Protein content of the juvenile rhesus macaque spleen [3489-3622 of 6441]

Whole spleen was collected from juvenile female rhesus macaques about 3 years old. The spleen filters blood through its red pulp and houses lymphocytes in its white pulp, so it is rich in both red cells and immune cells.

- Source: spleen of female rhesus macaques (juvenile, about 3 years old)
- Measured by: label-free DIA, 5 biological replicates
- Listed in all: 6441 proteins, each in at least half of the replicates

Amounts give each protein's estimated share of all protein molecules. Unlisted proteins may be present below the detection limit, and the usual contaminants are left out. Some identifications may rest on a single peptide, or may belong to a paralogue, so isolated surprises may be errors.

{"rank": 3489, "id": "A0A1D5R126", "protein": "", "share (ppm)": 8.6, "detected in": "5/5"}
{"rank": 3490, "id": "A0A1D5QHP7", "protein": "", "share (ppm)": 8.6, "detected in": "5/5"}
{"rank": 3491, "id": "CHMP2B", "protein": "Charged multivesicular body protein 2B", "share (ppm)": 8.6, "detected in": "5/5"}
{"rank": 3492, "id": "LACTB", "protein": "Serine beta-lactamase-like protein LACTB, mitochondrial", "share (ppm)": 8.6, "detected in": "5/5"}
{"rank": 3493, "id": "COASY", "protein": "Bifunctional coenzyme A synthase", "share (ppm)": 8.6, "detected in": "5/5"}
{"rank": 3494, "id": "ISLR", "protein": "Immunoglobulin superfamily containing leucine-rich repeat protein", "share (ppm)": 8.6, "detected in": "5/5"}
{"rank": 3495, "id": "EIF2B3", "protein": "Translation initiation factor eIF2B subunit gamma", "share (ppm)": 8.6, "detected in": "5/5"}
{"rank": 3496, "id": "RNF114", "protein": "E3 ubiquitin-protein ligase RNF114", "share (ppm)": 8.6, "detected in": "5/5"}
{"rank": 3497, "id": "F7HET5", "protein": "", "share (ppm)": 8.6, "detected in": "5/5"}
{"rank": 3498, "id": "GTF2F2", "protein": "General transcription factor IIF subunit 2", "share (ppm)": 8.6, "detected in": "5/5"}
{"rank": 3499, "id": "THOC1", "protein": "THO complex subunit 1", "share (ppm)": 8.6, "detected in": "5/5"}
{"rank": 3500, "id": "A0A1D5RC33", "protein": "", "share (ppm)": 8.6, "detected in": "5/5"}
{"rank": 3501, "id": "GRSF1", "protein": "G-rich sequence factor 1", "share (ppm)": 8.6, "detected in": "5/5"}
{"rank": 3502, "id": "LOC702712", "protein": "G-protein coupled receptors family 1 profile domain-containing protein", "share (ppm)": 8.6, "detected in": "5/5"}
{"rank": 3503, "id": "F7GS25", "protein": "", "share (ppm)": 8.6, "detected in": "5/5"}
{"rank": 3504, "id": "APBB3", "protein": "Steroid receptor RNA activator 1", "share (ppm)": 8.6, "detected in": "5/5"}
{"rank": 3505, "id": "PPP1R9B", "protein": "Protein phosphatase 1 regulatory subunit 9B", "share (ppm)": 8.6, "detected in": "5/5"}
{"rank": 3506, "id": "EGK_19417", "protein": "Aldo-keto reductase family 1 member C3", "share (ppm)": 8.5, "detected in": "5/5"}
{"rank": 3507, "id": "NUDT16L1", "protein": "Tudor-interacting repair regulator protein", "share (ppm)": 8.5, "detected in": "5/5"}
{"rank": 3508, "id": "ANO6", "protein": "Anoctamin", "share (ppm)": 8.5, "detected in": "5/5"}
{"rank": 3509, "id": "HTT", "protein": "Huntingtin", "share (ppm)": 8.5, "detected in": "5/5"}
{"rank": 3510, "id": "F7B5X0", "protein": "", "share (ppm)": 8.5, "detected in": "5/5"}
{"rank": 3511, "id": "MRPS26", "protein": "Small ribosomal subunit protein mS26", "share (ppm)": 8.5, "detected in": "3/5"}
{"rank": 3512, "id": "SLC25A13", "protein": "Electrogenic aspartate/glutamate antiporter SLC25A13, mitochondrial", "share (ppm)": 8.5, "detected in": "5/5"}
{"rank": 3513, "id": "A0A1D5RGN6", "protein": "", "share (ppm)": 8.5, "detected in": "5/5"}
{"rank": 3514, "id": "PARP10", "protein": "Poly [ADP-ribose] polymerase", "share (ppm)": 8.5, "detected in": "5/5"}
{"rank": 3515, "id": "RAP2C", "protein": "Ras-related protein Rap-2", "share (ppm)": 8.5, "detected in": "5/5"}
{"rank": 3516, "id": "SCAMP5", "protein": "Secretory carrier-associated membrane protein", "share (ppm)": 8.5, "detected in": "5/5"}
{"rank": 3517, "id": "A0A1D5QNG0", "protein": "", "share (ppm)": 8.5, "detected in": "5/5"}
{"rank": 3518, "id": "A0A1D5QAG2", "protein": "", "share (ppm)": 8.5, "detected in": "5/5"}
{"rank": 3519, "id": "BCAS2", "protein": "Pre-mRNA-splicing factor SPF27", "share (ppm)": 8.5, "detected in": "5/5"}
{"rank": 3520, "id": "LOC702827", "protein": "Gamma-aminobutyric acid receptor-associated protein", "share (ppm)": 8.5, "detected in": "5/5"}
{"rank": 3521, "id": "MEST", "protein": "Mesoderm specific transcript", "share (ppm)": 8.5, "detected in": "5/5"}
{"rank": 3522, "id": "HBS1L", "protein": "HBS1-like protein", "share (ppm)": 8.5, "detected in": "5/5"}
{"rank": 3523, "id": "UBXN7", "protein": "UBX domain-containing protein 7", "share (ppm)": 8.5, "detected in": "5/5"}
{"rank": 3524, "id": "VPS26B", "protein": "VPS26, retromer complex component B", "share (ppm)": 8.5, "detected in": "5/5"}
{"rank": 3525, "id": "ELP1", "protein": "Elongator complex protein 1", "share (ppm)": 8.5, "detected in": "5/5"}
{"rank": 3526, "id": "A0A1D5QZV7", "protein": "", "share (ppm)": 8.4, "detected in": "5/5"}
{"rank": 3527, "id": "PF4V1", "protein": "C-X-C motif chemokine", "share (ppm)": 8.4, "detected in": "5/5"}
{"rank": 3528, "id": "EIF2D", "protein": "Eukaryotic translation initiation factor 2D", "share (ppm)": 8.4, "detected in": "5/5"}
{"rank": 3529, "id": "A0A1D5QMS6", "protein": "", "share (ppm)": 8.4, "detected in": "5/5"}
{"rank": 3530, "id": "H9Z766", "protein": "", "share (ppm)": 8.4, "detected in": "5/5"}
{"rank": 3531, "id": "RAD54L2", "protein": "Helicase ARIP4", "share (ppm)": 8.4, "detected in": "5/5"}
{"rank": 3532, "id": "ARHGEF12", "protein": "Rho guanine nucleotide exchange factor 12", "share (ppm)": 8.4, "detected in": "5/5"}
{"rank": 3533, "id": "A0A0H4LDP9", "protein": "Immunglobulin light chain variable region", "share (ppm)": 8.4, "detected in": "5/5"}
{"rank": 3534, "id": "A0A1D5RK09", "protein": "", "share (ppm)": 8.4, "detected in": "5/5"}
{"rank": 3535, "id": "CTPS2", "protein": "CTP synthase", "share (ppm)": 8.4, "detected in": "5/5"}
{"rank": 3536, "id": "F7HRQ7", "protein": "", "share (ppm)": 8.4, "detected in": "5/5"}
{"rank": 3537, "id": "AAK1", "protein": "AP2 associated kinase 1", "share (ppm)": 8.4, "detected in": "5/5"}
{"rank": 3538, "id": "EGK_05038", "protein": "Cleavage and polyadenylation specificity factor subunit 3", "share (ppm)": 8.4, "detected in": "5/5"}
{"rank": 3539, "id": "TMEM245", "protein": "Transmembrane protein 245", "share (ppm)": 8.4, "detected in": "5/5"}
{"rank": 3540, "id": "PPP1R14A", "protein": "Protein phosphatase 1 regulatory subunit 14", "share (ppm)": 8.4, "detected in": "5/5"}
{"rank": 3541, "id": "CD48", "protein": "CD48 antigen", "share (ppm)": 8.4, "detected in": "5/5"}
{"rank": 3542, "id": "TBC1D8B", "protein": "TBC1 domain family member 8B", "share (ppm)": 8.4, "detected in": "5/5"}
{"rank": 3543, "id": "I0FV76", "protein": "", "share (ppm)": 8.4, "detected in": "5/5"}
{"rank": 3544, "id": "A0A1D5QX22", "protein": "", "share (ppm)": 8.4, "detected in": "5/5"}
{"rank": 3545, "id": "ALDH18A1", "protein": "Delta-1-pyrroline-5-carboxylate synthase", "share (ppm)": 8.4, "detected in": "5/5"}
{"rank": 3546, "id": "PIR", "protein": "Pirin", "share (ppm)": 8.4, "detected in": "5/5"}
{"rank": 3547, "id": "G7N927", "protein": "", "share (ppm)": 8.4, "detected in": "5/5"}
{"rank": 3548, "id": "A0A1D5Q851", "protein": "", "share (ppm)": 8.3, "detected in": "5/5"}
{"rank": 3549, "id": "OSBPL9", "protein": "Oxysterol-binding protein", "share (ppm)": 8.3, "detected in": "5/5"}
{"rank": 3550, "id": "A0A1D5R1H3", "protein": "", "share (ppm)": 8.3, "detected in": "5/5"}
{"rank": 3551, "id": "RTN4IP1", "protein": "NAD(P)H oxidoreductase RTN4IP1, mitochondrial", "share (ppm)": 8.3, "detected in": "5/5"}
{"rank": 3552, "id": "POLR2G", "protein": "DNA-directed RNA polymerase subunit", "share (ppm)": 8.3, "detected in": "5/5"}
{"rank": 3553, "id": "DARS2", "protein": "Aspartate--tRNA ligase, mitochondrial", "share (ppm)": 8.3, "detected in": "5/5"}
{"rank": 3554, "id": "DENND10", "protein": "DENN domain containing 10", "share (ppm)": 8.3, "detected in": "5/5"}
{"rank": 3555, "id": "PRRC2A", "protein": "Protein PRRC2A", "share (ppm)": 8.3, "detected in": "5/5"}
{"rank": 3556, "id": "PUM1", "protein": "Pumilio homolog 1", "share (ppm)": 8.3, "detected in": "5/5"}
{"rank": 3557, "id": "CHERP", "protein": "Calcium homeostasis endoplasmic reticulum protein", "share (ppm)": 8.3, "detected in": "5/5"}
{"rank": 3558, "id": "EGK_17039", "protein": "Coiled-coil domain containing 69", "share (ppm)": 8.3, "detected in": "5/5"}
{"rank": 3559, "id": "A0A1D5R1Y1", "protein": "", "share (ppm)": 8.3, "detected in": "5/5"}
{"rank": 3560, "id": "CLPTM1L", "protein": "Lipid scramblase CLPTM1L", "share (ppm)": 8.3, "detected in": "5/5"}
{"rank": 3561, "id": "CCS", "protein": "Copper chaperone for superoxide dismutase", "share (ppm)": 8.3, "detected in": "5/5"}
{"rank": 3562, "id": "A0A1D5Q7G4", "protein": "", "share (ppm)": 8.3, "detected in": "5/5"}
{"rank": 3563, "id": "A0A1D5RJA5", "protein": "", "share (ppm)": 8.3, "detected in": "5/5"}
{"rank": 3564, "id": "CHMP4C", "protein": "Charged multivesicular body protein 4C", "share (ppm)": 8.3, "detected in": "4/5"}
{"rank": 3565, "id": "CAMK2A", "protein": "calcium/calmodulin-dependent protein kinase", "share (ppm)": 8.3, "detected in": "5/5"}
{"rank": 3566, "id": "C1H1orf50", "protein": "Chromosome 1 C1orf50 homolog", "share (ppm)": 8.3, "detected in": "5/5"}
{"rank": 3567, "id": "F7GSC7", "protein": "", "share (ppm)": 8.3, "detected in": "5/5"}
{"rank": 3568, "id": "MEP1B", "protein": "Meprin A subunit", "share (ppm)": 8.3, "detected in": "5/5"}
{"rank": 3569, "id": "GATB", "protein": "Glutamyl-tRNA(Gln) amidotransferase subunit B, mitochondrial", "share (ppm)": 8.3, "detected in": "5/5"}
{"rank": 3570, "id": "PBXIP1", "protein": "Pre-B-cell leukemia transcription factor-interacting protein 1", "share (ppm)": 8.3, "detected in": "5/5"}
{"rank": 3571, "id": "LYAR", "protein": "Cell growth-regulating nucleolar protein", "share (ppm)": 8.3, "detected in": "5/5"}
{"rank": 3572, "id": "ACAD11", "protein": "Acyl-CoA dehydrogenase family member 11", "share (ppm)": 8.3, "detected in": "5/5"}
{"rank": 3573, "id": "EGK_08755", "protein": "Cytochrome c oxidase assembly factor 3", "share (ppm)": 8.3, "detected in": "5/5"}
{"rank": 3574, "id": "A0A1D5Q2V4", "protein": "", "share (ppm)": 8.3, "detected in": "5/5"}
{"rank": 3575, "id": "A0A1D5QG00", "protein": "", "share (ppm)": 8.2, "detected in": "5/5"}
{"rank": 3576, "id": "XRN1", "protein": "5'-3' exoribonuclease 1", "share (ppm)": 8.2, "detected in": "5/5"}
{"rank": 3577, "id": "RHOB", "protein": "Rho-related GTP-binding protein RhoB", "share (ppm)": 8.2, "detected in": "5/5"}
{"rank": 3578, "id": "PPAT", "protein": "Amidophosphoribosyltransferase", "share (ppm)": 8.2, "detected in": "5/5"}
{"rank": 3579, "id": "EGK_16655", "protein": "DNA repair protein XRCC4", "share (ppm)": 8.2, "detected in": "5/5"}
{"rank": 3580, "id": "A0A1D5RK71", "protein": "", "share (ppm)": 8.2, "detected in": "5/5"}
{"rank": 3581, "id": "NUP58", "protein": "Nucleoporin 58", "share (ppm)": 8.2, "detected in": "5/5"}
{"rank": 3582, "id": "POLR1E", "protein": "RNA polymerase I subunit E", "share (ppm)": 8.2, "detected in": "5/5"}
{"rank": 3583, "id": "GRAP2", "protein": "Adapter protein GRID", "share (ppm)": 8.2, "detected in": "5/5"}
{"rank": 3584, "id": "EGK_10297", "protein": "DET1- and DDB1-associated protein 1", "share (ppm)": 8.2, "detected in": "5/5"}
{"rank": 3585, "id": "LPCAT4", "protein": "Lysophosphatidylcholine acyltransferase 4", "share (ppm)": 8.2, "detected in": "5/5"}
{"rank": 3586, "id": "PAOX", "protein": "Peroxisomal N(1)-acetyl-spermine/spermidine oxidase", "share (ppm)": 8.2, "detected in": "5/5"}
{"rank": 3587, "id": "NEMF", "protein": "Ribosome quality control complex subunit NEMF", "share (ppm)": 8.2, "detected in": "5/5"}
{"rank": 3588, "id": "PSTPIP1", "protein": "Proline-serine-threonine phosphatase-interacting protein 1", "share (ppm)": 8.2, "detected in": "5/5"}
{"rank": 3589, "id": "ZC3H12D", "protein": "Zinc finger CCCH-type containing 12D", "share (ppm)": 8.2, "detected in": "5/5"}
{"rank": 3590, "id": "EMC1", "protein": "ER membrane protein complex subunit 1", "share (ppm)": 8.2, "detected in": "5/5"}
{"rank": 3591, "id": "F6TS77", "protein": "", "share (ppm)": 8.2, "detected in": "5/5"}
{"rank": 3592, "id": "F6T6V4", "protein": "", "share (ppm)": 8.2, "detected in": "5/5"}
{"rank": 3593, "id": "EPM2A", "protein": "EPM2A glucan phosphatase, laforin", "share (ppm)": 8.2, "detected in": "5/5"}
{"rank": 3594, "id": "CHD2", "protein": "Chromodomain helicase DNA binding protein 2", "share (ppm)": 8.2, "detected in": "5/5"}
{"rank": 3595, "id": "EGK_18849", "protein": "Rab11 family-interacting protein 2", "share (ppm)": 8.2, "detected in": "5/5"}
{"rank": 3596, "id": "TMX3", "protein": "Protein disulfide-isomerase TMX3", "share (ppm)": 8.2, "detected in": "5/5"}
{"rank": 3597, "id": "DAXX", "protein": "Death domain-associated protein 6", "share (ppm)": 8.1, "detected in": "5/5"}
{"rank": 3598, "id": "PROS1", "protein": "Vitamin K-dependent protein S", "share (ppm)": 8.1, "detected in": "5/5"}
{"rank": 3599, "id": "CNOT10", "protein": "CCR4-NOT transcription complex subunit 10", "share (ppm)": 8.1, "detected in": "5/5"}
{"rank": 3600, "id": "RRAGC", "protein": "Ras-related GTP-binding protein", "share (ppm)": 8.1, "detected in": "5/5"}
{"rank": 3601, "id": "SLC35F6", "protein": "Solute carrier family 35 member F6", "share (ppm)": 8.1, "detected in": "5/5"}
{"rank": 3602, "id": "A0A1D5RKZ4", "protein": "", "share (ppm)": 8.1, "detected in": "5/5"}
{"rank": 3603, "id": "NRBP1", "protein": "Nuclear receptor-binding protein", "share (ppm)": 8.1, "detected in": "5/5"}
{"rank": 3604, "id": "NDRG4", "protein": "Protein NDRG4", "share (ppm)": 8.1, "detected in": "5/5"}
{"rank": 3605, "id": "TRIM47", "protein": "E3 ubiquitin-protein ligase TRIM47", "share (ppm)": 8.1, "detected in": "5/5"}
{"rank": 3606, "id": "A0A1D5QZJ9", "protein": "", "share (ppm)": 8.1, "detected in": "5/5"}
{"rank": 3607, "id": "A0A1D5QAU7", "protein": "", "share (ppm)": 8.1, "detected in": "5/5"}
{"rank": 3608, "id": "PSMD10", "protein": "26S proteasome non-ATPase regulatory subunit 10", "share (ppm)": 8.1, "detected in": "5/5"}
{"rank": 3609, "id": "COQ3", "protein": "Ubiquinone biosynthesis O-methyltransferase, mitochondrial", "share (ppm)": 8.1, "detected in": "5/5"}
{"rank": 3610, "id": "F6WLR7", "protein": "", "share (ppm)": 8.1, "detected in": "5/5"}
{"rank": 3611, "id": "TPPP", "protein": "Tubulin polymerization-promoting protein", "share (ppm)": 8.1, "detected in": "5/5"}
{"rank": 3612, "id": "MEF2C", "protein": "Myocyte enhancer factor 2C", "share (ppm)": 8.1, "detected in": "5/5"}
{"rank": 3613, "id": "UAP1", "protein": "UDP-N-acetylhexosamine pyrophosphorylase", "share (ppm)": 8.1, "detected in": "5/5"}
{"rank": 3614, "id": "SMTN", "protein": "Smoothelin", "share (ppm)": 8.1, "detected in": "5/5"}
{"rank": 3615, "id": "POLR2A", "protein": "DNA-directed RNA polymerase subunit", "share (ppm)": 8.1, "detected in": "5/5"}
{"rank": 3616, "id": "LOC716034", "protein": "Signal regulatory protein gamma", "share (ppm)": 8.1, "detected in": "5/5"}
{"rank": 3617, "id": "NXN", "protein": "Nucleoredoxin", "share (ppm)": 8.1, "detected in": "5/5"}
{"rank": 3618, "id": "F6PM91", "protein": "Unconventional myosin-IXb", "share (ppm)": 8, "detected in": "5/5"}
{"rank": 3619, "id": "MRPL19", "protein": "Large ribosomal subunit protein bL19m", "share (ppm)": 8, "detected in": "5/5"}
{"rank": 3620, "id": "F6XSH8", "protein": "", "share (ppm)": 8, "detected in": "5/5"}
{"rank": 3621, "id": "TPK1", "protein": "Thiamine pyrophosphokinase", "share (ppm)": 8, "detected in": "5/5"}
{"rank": 3622, "id": "A0A0H4LDT8", "protein": "Immunglobulin light chain variable region", "share (ppm)": 8, "detected in": "4/5"}